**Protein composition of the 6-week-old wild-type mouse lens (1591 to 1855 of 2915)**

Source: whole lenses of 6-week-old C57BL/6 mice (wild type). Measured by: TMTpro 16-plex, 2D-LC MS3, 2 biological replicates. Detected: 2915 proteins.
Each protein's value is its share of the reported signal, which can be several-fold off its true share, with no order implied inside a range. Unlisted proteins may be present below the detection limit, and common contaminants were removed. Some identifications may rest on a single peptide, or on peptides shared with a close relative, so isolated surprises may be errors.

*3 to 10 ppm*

| Gene | Protein name |
| --- | --- |
| Aacs | Acetoacetyl-CoA synthetase |
| Aagab | Alpha- and gamma-adaptin-binding protein p34 |
| Acad11 | Acyl-CoA dehydrogenase family member 11 |
| Acadl | Long-chain specific acyl-CoA dehydrogenase, mitochondrial |
| Acadsb | Short/branched chain specific acyl-CoA dehydrogenase, mitochondrial |
| Acadvl | Very long-chain specific acyl-CoA dehydrogenase, mitochondrial |
| Adprs | ADP-ribosylhydrolase ARH3 |
| Ago1 | Protein argonaute-1 |
| Aldh16a1 | Aldehyde dehydrogenase family 16 member A1 |
| Aldh1l1 | Cytosolic 10-formyltetrahydrofolate dehydrogenase |
| Aldh4a1 | Delta-1-pyrroline-5-carboxylate dehydrogenase, mitochondrial |
| Alyref | THO complex subunit 4 |
| Anxa7 | Annexin A7 |
| Ap3s1 | AP-3 complex subunit sigma-1 |
| Arhgap12 | Rho GTPase-activating protein 12 |
| Arih2 | E3 ubiquitin-protein ligase ARIH2 |
| Arl2bp | ADP-ribosylation factor-like protein 2-binding protein |
| Armc6 | Armadillo repeat-containing protein 6 |
| Arpc1b | Actin-related protein 2/3 complex subunit 1B |
| Arpin | Arpin |
| Asns | Asparagine synthetase [glutamine-hydrolyzing] |
| Atg4b | Cysteine protease ATG4B |
| Atg7 | Ubiquitin-like modifier-activating enzyme ATG7 |
| Atp1a3 | Sodium/potassium-transporting ATPase subunit alpha-3 |
| Atp6v0a1 | V-type proton ATPase 116 kDa subunit a 1 |
| Atp6v1d | V-type proton ATPase subunit D |
| Atp6v1g1 | V-type proton ATPase subunit G 1 |
| Bag3 | BAG family molecular chaperone regulator 3 |
| Bclaf1 | Bcl-2-associated transcription factor 1 |
| Bpgm | Bisphosphoglycerate mutase |
| Bphl | Serine hydrolase BPHL |
| Bsg | Basigin |
| C1qbp | Complement component 1 Q subcomponent-binding protein, mitochondrial |
| Cbx5 | Chromobox protein homolog 5 |
| Cc2d1b | Coiled-coil and C2 domain-containing protein 1B |
| Cdc34 | Ubiquitin-conjugating enzyme E2 R1 |
| Cdk1 | Cyclin-dependent kinase 1 |
| Cdk5rap3 | CDK5 regulatory subunit-associated protein 3 |
| Chkb | Choline/ethanolamine kinase |
| Chmp1b1 | Charged multivesicular body protein 1B1 |
| Chmp2b | Charged multivesicular body protein 2b |
| Chmp3 | Charged multivesicular body protein 3 |
| Chmp5 | Charged multivesicular body protein 5 |
| Chn1 | N-chimaerin |
| Cisd2 | CDGSH iron-sulfur domain-containing protein 2 |
| Clasp1 | CLIP-associating protein 1 |
| Clint1 | Clathrin interactor 1 |
| Cnot1 | CCR4-NOT transcription complex subunit 1 |
| Cops7b | COP9 signalosome complex subunit 7b |
| Cpeb4 | Cytoplasmic polyadenylation element-binding protein 4 |
| Cpne3 | Copine-3 |
| Ctsb | Cathepsin B |
| Ctsz | Cathepsin Z |
| Dcps | m7GpppX diphosphatase |
| Ddx23 | RNA helicase |
| Denr | Density-regulated protein |
| Dera | Deoxyribose-phosphate aldolase |
| Dnaaf5 | Dynein axonemal assembly factor 5 |
| Dnajc2 | DnaJ homolog subfamily C member 2 |
| Dnmbp | Dynamin-binding protein |
| Dohh | Deoxyhypusine hydroxylase |
| Dynlt1 | Dynein light chain Tctex-type 1 |
| Eaf1 | ELL-associated factor 1 |
| Eea1 | Early endosome antigen 1 |
| Eif2b3 | Eukaryotic translation initiation factor 2B, subunit 3 |
| Elp3 | Elongator complex protein 3 |
| Emc7 | Endoplasmic reticulum membrane protein complex subunit 7 |
| Eml4 | Echinoderm microtubule-associated protein-like 4 |
| Eno2 | Gamma-enolase |
| Enoph1 | Enolase-phosphatase E1 |
| Ephx1 | Epoxide hydrolase 1 |
| Exoc8 | Exocyst complex component 8 |
| Fbxo22 | F-box only protein 22 |
| Flnc | Filamin-C |
| Fmnl2 | Formin-like protein 2 |
| Folr1 | Folate receptor alpha |
| Fsd1 | Fibronectin type III and SPRY domain-containing protein 1 |
| Fstl1 | Follistatin-related protein 1 |
| Fyco1 | FYVE and coiled-coil domain-containing protein 1 |
| Gbe1 | 1,4-alpha-glucan-branching enzyme |
| Gga1 | ADP-ribosylation factor-binding protein GGA1 |
| Glb1 | Beta-galactosidase |
| Glmn | Glomulin |
| Gna11 | Guanine nucleotide-binding protein subunit alpha-11 |
| Gnpnat1 | Glucosamine 6-phosphate N-acetyltransferase |
| Gorasp2 | Golgi reassembly-stacking protein 2 |
| Gtf2i | General transcription factor II-I |
| H1-0 | Histone H1.0 |
| H2ac4 | Histone H2A type 1-B |
| Hexb | Beta-hexosaminidase subunit beta |
| Hnrnpdl | Heterogeneous nuclear ribonucleoprotein D-like |
| Hnrnph2 | Heterogeneous nuclear ribonucleoprotein H2 |
| Hspa1b | Heat shock 70 kDa protein 1B |
| Hspa2 | Heat shock-related 70 kDa protein 2 |
| Hspb2 | Heat shock protein beta-2 |
| Idh3b | Isocitrate dehydrogenase |
| Igf2r | Cation-independent mannose-6-phosphate receptor |
| Impact | Protein IMPACT |
| Ints3 | Integrator complex subunit 3 |
| Iqca1 | Dynein regulatory complex protein 11 |
| Itgav | Integrin alpha-V |
| Kifbp | KIF-binding protein |
| Klhdc8b | Kelch domain-containing protein 8B |
| Kpna2 | Importin subunit alpha-1 |
| Lamp2 | Lysosome-associated membrane glycoprotein 2 |
| Lancl2 | LanC-like protein 2 |
| Lcmt1 | Leucine carboxyl methyltransferase 1 |
| Lman1 | Protein ERGIC-53 |
| Lman2 | Vesicular integral-membrane protein VIP36 |
| Lmnb2 | Lamin-B2 |
| Lnpk | Endoplasmic reticulum junction formation protein lunapark |
| Lonp1 | Lon protease homolog, mitochondrial |
| Lrp1 | Prolow-density lipoprotein receptor-related protein 1 |
| Lrrc20 | Leucine-rich repeat-containing protein 20 |
| Lrrc40 | Leucine-rich repeat-containing protein 40 |
| Lsm8 | U6 snRNA-associated Sm-like protein LSm8 |
| Luc7l2 | Putative RNA-binding protein Luc7-like 2 |
| Mapk10 | Mitogen-activated protein kinase 10 |
| Mapk14 | Mitogen-activated protein kinase 14 |
| Marcks | Myristoylated alanine-rich C-kinase substrate |
| Mat2a | S-adenosylmethionine synthase isoform type-2 |
| Mcts2 | Malignant T-cell-amplified sequence 2 |
| Me2 | NAD-dependent malic enzyme, mitochondrial |
| Mia3 | Transport and Golgi organization protein 1 homolog |
| Mpc1 | Mitochondrial pyruvate carrier 1 |
| Mpdu1 | Mannose-P-dolichol utilization defect 1 protein |
| Mrpl37 | Large ribosomal subunit protein mL37 |
| Mtch1 | Mitochondrial carrier homolog 1 |
| Myo16 | Unconventional myosin-XVI |
| Myo18a | Unconventional myosin-XVIIIa |
| Naa10 | N-alpha-acetyltransferase 10 |
| Nagk | N-acetyl-D-glucosamine kinase |
| Nampt | Nicotinamide phosphoribosyltransferase |
| Nbea | Neurobeachin |
| Ndufa5 | NADH dehydrogenase [ubiquinone] 1 alpha subcomplex subunit 5 |
| Ndufb8 | NADH dehydrogenase [ubiquinone] 1 beta subcomplex subunit 8, mitochondrial |
| Ndufv2 | NADH dehydrogenase [ubiquinone] flavoprotein 2, mitochondrial |
| Ngef | Ephexin-1 |
| Nhs | NHS actin remodeling regulator |
| Nid2 | Nidogen-2 |
| Nol3 | Nucleolar protein 3 |
| Nrbp1 | Nuclear receptor-binding protein |
| Nt5c2 | Cytosolic purine 5'-nucleotidase |
| Nudt14 | Uridine diphosphate glucose pyrophosphatase NUDT14 |
| Numa1 | Nuclear mitotic apparatus protein 1 |
| Nup107 | Nuclear pore complex protein Nup107 |
| Ociad1 | OCIA domain-containing protein 1 |
| Ogfr | Opioid growth factor receptor |
| Oxct1 | Succinyl-CoA:3-ketoacid coenzyme A transferase 1, mitochondrial |
| Pabpc4 | Polyadenylate-binding protein |
| Palld | Palladin |
| Pbdc1 | Protein PBDC1 |
| Pcbd2 | Pterin-4-alpha-carbinolamine dehydratase 2 |
| Pcnp | PEST proteolytic signal-containing nuclear protein |
| Pcyox1l | Prenylcysteine oxidase 1-like |
| Pef1 | Peflin |
| Pfdn4 | Prefoldin subunit 4 |
| Phkb | Phosphorylase b kinase regulatory subunit beta |
| Pithd1 | PITH domain-containing protein 1 |
| Pkn1 | Serine/threonine-protein kinase N1 |
| Pkp2 | Plakophilin-2 |
| Pofut1 | GDP-fucose protein O-fucosyltransferase 1 |
| Ppig | Peptidyl-prolyl cis-trans isomerase G |
| Ppm1a | Protein phosphatase 1A |
| Ppm1b | Protein phosphatase 1B |
| Ppp3ca | Protein phosphatase 3 catalytic subunit alpha |
| Ppp3r1 | Calcineurin subunit B type 1 |
| Ppp6r3 | Serine/threonine-protein phosphatase 6 regulatory subunit 3 |
| Prickle1 | Prickle-like protein 1 |
| Prkca | Protein kinase C alpha type |
| Prkg1 | cGMP-dependent protein kinase 1 |
| Prkra | Interferon-inducible double-stranded RNA-dependent protein kinase activator A |
| Prox1 | Prospero homeobox protein 1 |
| Prps2 | Ribose-phosphate pyrophosphokinase 2 |
| Prrc2c | Protein PRRC2C |
| Prune1 | Exopolyphosphatase PRUNE1 |
| Psmd10 | 26S proteasome non-ATPase regulatory subunit 10 |
| Ptbp2 | Polypyrimidine tract-binding protein 2 |
| Pxn | Paxillin |
| Rab3gap1 | Rab3 GTPase-activating protein catalytic subunit |
| Rad23a | UV excision repair protein RAD23 homolog A |
| Raly | RNA-binding protein Raly |
| Ranbp3 | Ran-binding protein 3 |
| Rap1a | Ras-related protein Rap-1A |
| Rap2c | Ras-related protein Rap-2c |
| Rars2 | Probable arginine--tRNA ligase, mitochondrial |
| Rbbp7 | Histone-binding protein RBBP7 |
| Rbm25 | RNA-binding protein 25 |
| Rbm39 | RNA-binding protein 39 |
| Rbm8a | RNA-binding protein 8A |
| Rcn2 | Reticulocalbin-2 |
| Rcn3 | Reticulocalbin-3 |
| Rdh11 | Retinol dehydrogenase 11 |
| Riok3 | Serine/threonine-protein kinase RIO3 |
| RO60 | RNA-binding protein Ro60 |
| Rptor | Regulatory-associated protein of mTOR |
| Rrm1 | Ribonucleoside-diphosphate reductase large subunit |
| RtcA | RNA 3'-terminal phosphate cyclase |
| Sacm1l | Phosphatidylinositol-3-phosphatase SAC1 |
| Sae1 | SUMO-activating enzyme subunit 1 |
| Sar1a | Small COPII coat GTPase SAR1A |
| Scamp3 | Secretory carrier-associated membrane protein 3 |
| Scamp5 | Secretory carrier-associated membrane protein 5 |
| Sdhb | Succinate dehydrogenase [ubiquinone] iron-sulfur subunit, mitochondrial |
| Sdhc | Succinate dehydrogenase cytochrome b560 subunit, mitochondrial |
| Sdhd | Succinate dehydrogenase [ubiquinone] cytochrome b small subunit, mitochondrial |
| Selenoo | Protein adenylyltransferase SelO, mitochondrial |
| Selenow | Selenoprotein W |
| Sf3a1 | Splicing factor 3A subunit 1 |
| Sh3bgrl3 | SH3 domain-binding glutamic acid-rich-like protein 3 |
| Slc16a1 | Monocarboxylate transporter 1 |
| Slc7a2 | Cationic amino acid transporter 2 |
| Smc3 | Structural maintenance of chromosomes protein 3 |
| Smu1 | WD40 repeat-containing protein SMU1 |
| Smyd5 | Protein-lysine N-trimethyltransferase SMYD5 |
| Snap47 | Synaptosomal-associated protein 47 |
| Sntb2 | Beta-2-syntrophin |
| Snx12 | Sorting nexin-12 |
| Snx27 | Sorting nexin-27 |
| Sparc | SPARC |
| Spcs2 | Signal peptidase complex subunit 2 |
| Spg21 | Maspardin |
| Spryd4 | SPRY domain-containing protein 4 |
| Srp68 | Signal recognition particle subunit SRP68 |
| Srsf3 | Serine/arginine-rich splicing factor 3 |
| Srsf7 | Serine/arginine-rich splicing factor 7 |
| Stam | Signal transducing adapter molecule 1 |
| Stam2 | Signal transducing adapter molecule 2 |
| Stt3a | Dolichyl-diphosphooligosaccharide--protein glycosyltransferase subunit STT3A |
| Stx7 | Syntaxin-7 |
| Stxbp3 | Syntaxin-binding protein 3 |
| Stxbp6 | Syntaxin-binding protein 6 |
| Tacc1 | Transforming acidic coiled-coil-containing protein 1 |
| Tes | Testin |
| Tial1 | Nucleolysin TIAR |
| Timm17b | Mitochondrial import inner membrane translocase subunit Tim17-B |
| Tmem11 | Transmembrane protein 11, mitochondrial |
| Tmem205 | Transmembrane protein 205 |
| Tmpo | Lamina-associated polypeptide 2, isoforms alpha/zeta |
| Tmx1 | Thioredoxin-related transmembrane protein 1 |
| Tnpo3 | Transportin-3 |
| Tomm40 | Mitochondrial import receptor subunit TOM40 homolog |
| Tra2b | Transformer-2 protein homolog beta |
| Trap1 | Heat shock protein 75 kDa, mitochondrial |
| Trappc1 | Trafficking protein particle complex subunit 1 |
| Trappc11 | Trafficking protein particle complex subunit 11 |
| Triobp | TRIO and F-actin-binding protein |
| Tsen34 | tRNA-splicing endonuclease subunit Sen34 |
| Tsr2 | Pre-rRNA-processing protein TSR2 homolog |
| Ubap2l | Ubiquitin-associated protein 2-like |
| Ube2b | Ubiquitin-conjugating enzyme E2 B |
| Ube2f | NEDD8-conjugating enzyme UBE2F |
| Ube2h | Ubiquitin-conjugating enzyme E2 H |
| Ube2v2 | Ubiquitin-conjugating enzyme E2 variant 2 |
| Usp15 | Ubiquitin carboxyl-terminal hydrolase 15 |
| Usp24 | Ubiquitin carboxyl-terminal hydrolase 24 |
| Usp7 | Ubiquitin carboxyl-terminal hydrolase 7 |
| Vps26b | Vacuolar protein sorting-associated protein 26B |
| Vps35l | VPS35 endosomal protein-sorting factor-like |
| Vps45 | Vacuolar protein sorting-associated protein 45 |
| Washc3 | WASH complex subunit 3 |
| Wnt7b | Protein Wnt-7b |
| Xrcc6 | X-ray repair cross-complementing protein 6 |
| Ybx1 | Y-box-binding protein 1 |
| Znf207 | BUB3-interacting and GLEBS motif-containing protein ZNF207 |